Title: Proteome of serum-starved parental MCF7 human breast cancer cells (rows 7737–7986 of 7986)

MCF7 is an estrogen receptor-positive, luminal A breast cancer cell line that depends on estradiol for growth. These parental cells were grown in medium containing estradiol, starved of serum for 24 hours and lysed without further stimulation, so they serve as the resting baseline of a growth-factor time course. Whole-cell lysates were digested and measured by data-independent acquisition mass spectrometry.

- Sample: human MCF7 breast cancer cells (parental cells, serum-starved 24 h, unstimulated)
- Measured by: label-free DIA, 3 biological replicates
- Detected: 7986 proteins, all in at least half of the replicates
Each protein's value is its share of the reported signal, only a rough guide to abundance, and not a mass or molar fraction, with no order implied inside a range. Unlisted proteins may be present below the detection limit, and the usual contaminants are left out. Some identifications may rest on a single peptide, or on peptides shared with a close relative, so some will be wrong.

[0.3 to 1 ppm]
- ADIPOR1 – Adiponectin receptor protein 1 [Q96A54]
- AGTPBP1 – Cytosolic carboxypeptidase 1 [Q9UPW5]
- AMMECR1L – AMMECR1-like protein [Q6DCA0]
- ANK2 – Ankyrin-2 [Q01484]
- ANKRD49 – Ankyrin repeat domain-containing protein 49 [Q8WVL7]
- APEX2 – DNA-(apurinic or apyrimidinic site) endonuclease 2 [Q9UBZ4]
- ARHGAP45 – Rho GTPase-activating protein 45 [Q92619]
- ATPSCKMT – ATP synthase subunit C lysine N-methyltransferase [Q6P4H8]
- AZI2 – 5-azacytidine-induced protein 2 [Q9H6S1]
- C2orf68 – UPF0561 protein C2orf68 [Q2NKX9]
- CCDC28A – Coiled-coil domain-containing protein 28A [Q8IWP9]
- CDR2L – Cerebellar degeneration-related protein 2-like [Q86X02]
- CENPW – Centromere protein W [Q5EE01]
- CEP83 – Centrosomal protein of 83 kDa [Q9Y592]
- CEP95 – Centrosomal protein of 95 kDa [Q96GE4]
- CGRRF1 – Cell growth regulator with RING finger domain protein 1 [Q99675]
- CHRM1 – Muscarinic acetylcholine receptor M1 [P11229]
- CLN8 – Protein CLN8 [Q9UBY8]
- CLSPN – Claspin [Q9HAW4]
- COPS9 – COP9 signalosome complex subunit 9 [Q8WXC6]
- CORO2A – Coronin-2A [Q92828]
- COX17 – Cytochrome c oxidase copper chaperone [Q14061]
- CPE – Carboxypeptidase E [P16870]
- CPEB2/CPEB3 – Cytoplasmic polyadenylation element-binding protein 2 [Q7Z5Q1]
- DGCR2 – Integral membrane protein DGCR2/IDD [P98153]
- DNAJC16 – DnaJ homolog subfamily C member 16 [Q9Y2G8]
- DTX2 – Probable E3 ubiquitin-protein ligase DTX2 [Q86UW9]
- DYRK1B – Dual specificity tyrosine-phosphorylation-regulated kinase 1B [Q9Y463]
- E2F5 – Transcription factor E2F5 [Q15329]
- EFNB2 – Ephrin-B2 [P52799]
- EPHA7 – Ephrin type-A receptor 7 [Q15375]
- EXT2 – Exostosin-2 [Q93063]
- FAM133B – Protein FAM133B [Q5BKY9]
- FAM89A – Protein FAM89A [Q96GI7]
- FBXO42 – F-box only protein 42 [Q6P3S6]
- FOXN3/FOXN2 – Forkhead box protein N3 [O00409]
- FSD1L – FSD1-like protein [Q9BXM9]
- FURIN – Furin [P09958]
- GLS2 – Glutaminase liver isoform, mitochondrial [Q9UI32]
- HACD1 – Very-long-chain (3R)-3-hydroxyacyl-CoA dehydratase 1 [B0YJ81]
- HBP1 – HMG box-containing protein 1 [O60381]
- HELB – DNA helicase B [Q8NG08]
- IFT57 – Intraflagellar transport protein 57 homolog [Q9NWB7]
- IGSF1 – Immunoglobulin superfamily member 1 [Q8N6C5]
- IL1RN – Interleukin-1 receptor antagonist protein [P18510]
- ING4 – Inhibitor of growth protein 4 [Q9UNL4]
- JMJD4 – 2-oxoglutarate and iron-dependent oxygenase JMJD4 [Q9H9V9]
- JUN – Transcription factor Jun [P05412]
- KDELR2 – ER lumen protein-retaining receptor 2 [P33947]
- KRTDAP – Keratinocyte differentiation-associated protein [P60985]
- LMX1B – LIM homeobox transcription factor 1-beta [O60663]
- LRP1 – Prolow-density lipoprotein receptor-related protein 1 [Q07954]
- LRRC14 – Leucine-rich repeat-containing protein 14 [Q15048]
- LRRC38 – Leucine-rich repeat-containing protein 38 [Q5VT99]
- MED26 – Mediator of RNA polymerase II transcription subunit 26 [O95402]
- MFSD14A – Hippocampus abundant transcript 1 protein [Q96MC6]
- MLXIP – MLX-interacting protein [Q9HAP2]
- MPPED1/MPPED2 – Metallophosphoesterase domain-containing protein 1 [O15442]
- MTUS1 – Microtubule-associated tumor suppressor 1 [Q9ULD2]
- MUTYH – Adenine DNA glycosylase [Q9UIF7]
- NME4 – Nucleoside diphosphate kinase, mitochondrial [O00746]
- NRBP2 – Nuclear receptor-binding protein 2 [Q9NSY0]
- NTN1 – Netrin-1 [O95631]
- ORAI1 – Calcium release-activated calcium channel protein 1 [Q96D31]
- PCGF5 – Polycomb group RING finger protein 5 [Q86SE9]
- PHTF2 – Protein PHTF2 [Q8N3S3]
- POTEE – POTE ankyrin domain family member E [Q6S8J3]
- PPP1R3F – Protein phosphatase 1 regulatory subunit 3F [Q6ZSY5]
- PRKD3 – Serine/threonine-protein kinase D3 [O94806]
- PROCR – Endothelial protein C receptor [Q9UNN8]
- PROSER2 – Proline and serine-rich protein 2 [Q86WR7]
- RAB11A – Ras-related protein Rab-11A [P62491]
- RASA4 – Ras GTPase-activating protein 4 [O43374]
- REXO1 – RNA exonuclease 1 homolog [Q8N1G1]
- RFFL – E3 ubiquitin-protein ligase rififylin [Q8WZ73]
- RLIM – E3 ubiquitin-protein ligase RLIM [Q9NVW2]
- RNF130 – E3 ubiquitin-protein ligase RNF130 [Q86XS8]
- RNF170 – E3 ubiquitin-protein ligase RNF170 [Q96K19]
- RNLS – Renalase [Q5VYX0]
- RPUSD1 – RNA pseudouridylate synthase domain-containing protein 1 [Q9UJJ7]
- SELENOK – Selenoprotein K [Q9Y6D0]
- SFR1 – Swi5-dependent recombination DNA repair protein 1 homolog [Q86XK3]
- SLC35C2 – Solute carrier family 35 member C2 [Q9NQQ7]
- SLC39A9 – Zinc transporter ZIP9 [Q9NUM3]
- SLC6A2 – Sodium-dependent noradrenaline transporter [P23975]
- SMIM1 – Small integral membrane protein 1 [B2RUZ4]
- SOS2 – Son of sevenless homolog 2 [Q07890]
- SOX3 – Transcription factor SOX-3 [P41225]
- STON1 – Stonin-1 [Q9Y6Q2]
- SYDE2 – Rho GTPase-activating protein SYDE2 [Q5VT97]
- SYNGR3 – Synaptogyrin-3 [O43761]
- TDRD1 – Tudor domain-containing protein 1 [Q9BXT4]
- THAP10 – THAP domain-containing protein 10 [Q9P2Z0]
- TMEM208 – Transmembrane protein 208 [Q9BTX3]
- TOMM40L – Mitochondrial import receptor subunit TOM40B [Q969M1]
- TPGS1 – Tubulin polyglutamylase complex subunit 1 [Q6ZTW0]
- TRAF1 – TNF receptor-associated factor 1 [Q13077]
- TRMT9B – Probable tRNA methyltransferase 9B [Q9P272]
- UBE2Q2 – Ubiquitin-conjugating enzyme E2 Q2 [Q8WVN8]
- UBTD1 – Ubiquitin domain-containing protein 1 [Q9HAC8]
- USP37 – Ubiquitin carboxyl-terminal hydrolase 37 [Q86T82]
- ZBED1 – E3 SUMO-protein ligase ZBED1 [O96006]
- ZBTB38 – Zinc finger and BTB domain-containing protein 38 [Q8NAP3]
- ZNF3 – Zinc finger protein 3 [P17036]
- ZNF335 – Zinc finger protein 335 [Q9H4Z2]
- ZNF410 – Zinc finger protein 410 [Q86VK4]
- ZNF552 – Zinc finger protein 552 [Q9H707]
- ZNF564 – Zinc finger protein 564 [Q8TBZ8]
- ZNF584 – Zinc finger protein 584 [Q8IVC4]
- ZNF623 – Zinc finger protein 623 [O75123]
- ZNF746 – Zinc finger protein 746 [Q6NUN9]
- ZNF771 – Zinc finger protein 771 [Q7L3S4]
- ZNF780A – Zinc finger protein 780A [O75290]
- ZSCAN9 – Zinc finger and SCAN domain-containing protein 9 [O15535]

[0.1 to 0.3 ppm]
- ABI3BP – Target of Nesh-SH3 [Q7Z7G0]
- AGAP2 – Arf-GAP with GTPase, ANK repeat and PH domain-containing protein 2 [Q99490]
- AGO3 – Protein argonaute-3 [Q9H9G7]
- AKAP6 – A-kinase anchor protein 6 [Q13023]
- ALG14 – UDP-N-acetylglucosamine transferase subunit ALG14 [Q96F25]
- AMIGO3 – Amphoterin-induced protein 3 [Q86WK7]
- ANTXR2 – Anthrax toxin receptor 2 [P58335]
- BEND7 – BEN domain-containing protein 7 [Q8N7W2]
- BRCA2 – Breast cancer type 2 susceptibility protein [P51587]
- C11orf96 – Uncharacterized protein C11orf96 [Q7Z7L8]
- C1orf216 – UPF0500 protein C1orf216 [Q8TAB5]
- CDCA7 – Cell division cycle-associated protein 7 [Q9BWT1]
- CEP120 – Centrosomal protein of 120 kDa [Q8N960]
- CLEC3B – Tetranectin [P05452]
- CNEP1R1 – Nuclear envelope phosphatase-regulatory subunit 1 [Q8N9A8]
- CNK3/IPCEF1/CNKSR3 – CNK3/IPCEF1 fusion protein [G9CGD6]
- COL4A6 – Collagen alpha-6(IV) chain [Q14031]
- CPEB4 – Cytoplasmic polyadenylation element-binding protein 4 [Q17RY0]
- DDIT4 – DNA damage-inducible transcript 4 protein [Q9NX09]
- EPB41L3 – Band 4.1-like protein 3 [Q9Y2J2]
- FAM219A – Protein FAM219A [Q8IW50]
- FANCB – Fanconi anemia group B protein [Q8NB91]
- FAT1 – Protocadherin Fat 1 [Q14517]
- FBXO46 – F-box only protein 46 [Q6PJ61]
- GGNBP2 – Gametogenetin-binding protein 2 [Q9H3C7]
- GKAP1 – G kinase-anchoring protein 1 [Q5VSY0]
- GUCD1 – Protein GUCD1 [Q96NT3]
- HERPUD1 – Homocysteine-responsive endoplasmic reticulum-resident ubiquitin-like domain member 1 protein [Q15011]
- HFE – Hereditary hemochromatosis protein [Q30201]
- HLX – H2.0-like homeobox protein [Q14774]
- HOXC9 – Homeobox protein Hox-C9 [P31274]
- HROB – Homologous recombination OB-fold protein [Q8N3J3]
- HSF2 – Heat shock factor protein 2 [Q03933]
- IFRD1 – Interferon-related developmental regulator 1 [O00458]
- IGF2 – Insulin-like growth factor 2 [P01344]
- IL1A – Interleukin-1 alpha [P01583]
- INTS6L – Integrator complex subunit 6-like [Q5JSJ4]
- JADE1 – Protein Jade-1 [Q6IE81]
- KLHDC3 – Kelch domain-containing protein 3 [Q9BQ90]
- LRRC75A – Leucine-rich repeat-containing protein 75A [Q8NAA5]
- LRRC8D – Volume-regulated anion channel subunit LRRC8D [Q7L1W4]
- MCF2L – Guanine nucleotide exchange factor DBS [O15068]
- MFSD5 – Molybdate-anion transporter [Q6N075]
- MTCL1 – Microtubule cross-linking factor 1 [Q9Y4B5]
- MTERF1 – Transcription termination factor 1, mitochondrial [Q99551]
- NFATC3 – Nuclear factor of activated T-cells, cytoplasmic 3 [Q12968]
- NFIX – Nuclear factor 1 X-type [Q14938]
- NPTX2 – Neuronal pentraxin-2 [P47972]
- NR1H3 – Oxysterols receptor LXR-alpha [Q13133]
- OPHN1 – Oligophrenin-1 [O60890]
- PCDHGB7 – Protocadherin gamma-B7 [Q9Y5F8]
- PDE8A – High affinity cAMP-specific and IBMX-insensitive 3',5'-cyclic phosphodiesterase 8A [O60658]
- PHF20 – PHD finger protein 20 [Q9BVI0]
- PIK3R3 – Phosphatidylinositol 3-kinase regulatory subunit gamma [Q92569]
- PLEKHO1 – Pleckstrin homology domain-containing family O member 1 [Q53GL0]
- PRAME – Melanoma antigen preferentially expressed in tumors [P78395]
- PRDM5 – PR domain zinc finger protein 5 [Q9NQX1]
- R3HDM2 – R3H domain-containing protein 2 [Q9Y2K5]
- RAB19 – Ras-related protein Rab-19 [A4D1S5]
- RAB31 – Ras-related protein Rab-31 [Q13636]
- RAD51B – DNA repair protein RAD51 homolog 2 [O15315]
- RBAK – RB-associated KRAB zinc finger protein [Q9NYW8]
- RC3H2 – Roquin-2 [Q9HBD1]
- RGPD5 – RANBP2-like and GRIP domain-containing protein 5/6 [Q99666]
- RGPD8 – RANBP2-like and GRIP domain-containing protein 8 [O14715]
- RHOV – Rho-related GTP-binding protein RhoV [Q96L33]
- RIT1 – GTP-binding protein Rit1 [Q92963]
- RWDD3 – RWD domain-containing protein 3 [Q9Y3V2]
- S100P – Protein S100-P [P25815]
- SDK2 – Protein sidekick-2 [Q58EX2]
- SLC66A2 – Solute carrier family 66 member 2 [Q8N2U9]
- SNAPC2 – snRNA-activating protein complex subunit 2 [Q13487]
- SP4 – Transcription factor Sp4 [Q02446]
- SPIRE2 – Protein spire homolog 2 [Q8WWL2]
- SRD5A3 – Polyprenal reductase [Q9H8P0]
- STN1 – CST complex subunit STN1 [Q9H668]
- SVBP – Small vasohibin-binding protein [Q8N300]
- SZT2 – KICSTOR complex protein SZT2 [Q5T011]
- TBC1D12 – TBC1 domain family member 12 [O60347]
- TBC1D32 – Protein broad-minded [Q96NH3]
- TMEM132A – Transmembrane protein 132A [Q24JP5]
- TMEM39B – Transmembrane protein 39B [Q9GZU3]
- TRERF1 – Transcriptional-regulating factor 1 [Q96PN7]
- TYRO3 – Tyrosine-protein kinase receptor TYRO3 [Q06418]
- USP20 – Ubiquitin carboxyl-terminal hydrolase 20 [Q9Y2K6]
- ZBTB17 – Zinc finger and BTB domain-containing protein 17 [Q13105]
- ZCCHC9 – Zinc finger CCHC domain-containing protein 9 [Q8N567]
- ZNF160 – Zinc finger protein 160 [Q9HCG1]
- ZNF275 – Zinc finger protein 275 [Q9NSD4]
- ZNF304 – Zinc finger protein 304 [Q9HCX3]
- ZNF354A – Zinc finger protein 354A [O60765]
- ZNF385D – Zinc finger protein 385D [Q9H6B1]
- ZNF407 – Zinc finger protein 407 [Q9C0G0]
- ZNF483 – Zinc finger protein 483 [Q8TF39]
- ZNF517 – Zinc finger protein 517 [Q6ZMY9]
- ZNF526 – Zinc finger protein 526 [Q8TF50]
- ZNF718 – Zinc finger protein 718 [Q3SXZ3]
- ZNF76 – Zinc finger protein 76 [P36508]
- ZNF773 – Zinc finger protein 773 [Q6PK81]
- ZNF813 – Zinc finger protein 813 [Q6ZN06]
- ZNF845 – Zinc finger protein 845 [Q96IR2]

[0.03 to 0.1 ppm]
- AP3B2 – AP-3 complex subunit beta-2 [Q13367]
- CLDN4 – Claudin-4 [O14493]
- CLIP2 – CAP-Gly domain-containing linker protein 2 [Q9UDT6]
- EFHC1 – EF-hand domain-containing protein 1 [Q5JVL4]
- FIZ1 – Flt3-interacting zinc finger protein 1 [Q96SL8]
- FRS2 – Fibroblast growth factor receptor substrate 2 [Q8WU20]
- HLA-B – HLA class I histocompatibility antigen, B alpha chain [P01889]
- KIFC3 – Kinesin-like protein KIFC3 [Q9BVG8]
- KRBA1 – Protein KRBA1 [A5PL33]
- MAGIX – PDZ domain-containing protein MAGIX [Q9H6Y5]
- MLLT6 – Protein AF-17 [P55198]
- OR2T5/OR2T29 – Olfactory receptor 2T5 [Q6IEZ7]
- PAIP2B – Polyadenylate-binding protein-interacting protein 2B [Q9ULR5]
- PLD6 – Mitochondrial cardiolipin hydrolase [Q8N2A8]
- PPP1R26 – Protein phosphatase 1 regulatory subunit 26 [Q5T8A7]
- RAB3IL1 – Guanine nucleotide exchange factor for Rab-3A [Q8TBN0]
- RIC8B – Chaperone Ric-8B [Q9NVN3]
- SMARCD3 – SWI/SNF-related matrix-associated actin-dependent regulator of chromatin subfamily D member 3 [Q6STE5]
- SSH2 – Protein phosphatase Slingshot homolog 2 [Q76I76]
- SYNE4 – Nesprin-4 [Q8N205]
- TBX3 – T-box transcription factor TBX3 [O15119]
- USP27X – Ubiquitin carboxyl-terminal hydrolase 27 [A6NNY8]
- ZDHHC14 – Palmitoyltransferase ZDHHC14 [Q8IZN3]
- ZNF124 – Zinc finger protein 124 [Q15973]
- ZNF282 – Zinc finger protein 282 [Q9UDV7]
- ZNF555 – Zinc finger protein 555 [Q8NEP9]
- ZNF777 – Zinc finger protein 777 [Q9ULD5]
- ZSCAN22 – Zinc finger and SCAN domain-containing protein 22 [P10073]

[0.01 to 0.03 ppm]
- NELL2 – Protein kinase C-binding protein NELL2 [Q99435]
- PLCD1 – 1-phosphatidylinositol 4,5-bisphosphate phosphodiesterase delta-1 [P51178]
- TERF1 – Telomeric repeat-binding factor 1 [P54274]

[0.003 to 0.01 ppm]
- HOXC5 – Homeobox protein Hox-C5 [Q00444]

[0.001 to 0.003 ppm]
- FBXO31 – F-box only protein 31 [Q5XUX0]

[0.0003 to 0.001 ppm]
- ACTN2 – Alpha-actinin-2 [P35609]
- FGD2 – FYVE, RhoGEF and PH domain-containing protein 2 [Q7Z6J4]